== M0WVM3 (Lipoxygenase) in Hordeum vulgare ==

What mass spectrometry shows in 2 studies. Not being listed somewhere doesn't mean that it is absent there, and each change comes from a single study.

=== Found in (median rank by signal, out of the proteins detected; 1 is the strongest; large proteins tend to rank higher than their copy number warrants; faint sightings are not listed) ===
root — no. 11 of 1900 (1 study)
shoot — no. 85 of 1800 (1 study)
root tip — no. 350 of 3900 (1 study)

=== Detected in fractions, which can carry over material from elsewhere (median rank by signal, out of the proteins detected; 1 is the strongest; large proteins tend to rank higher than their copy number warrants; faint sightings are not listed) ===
root tip, chromosome-depleted fraction — no. 110 of 4200 (1 study)
root tip, chromosomes — no. 200 of 3400 (1 study)

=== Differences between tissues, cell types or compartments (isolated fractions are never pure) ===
Hordeum vulgare | shoot vs root, untreated | 3.9-fold lower (n=3)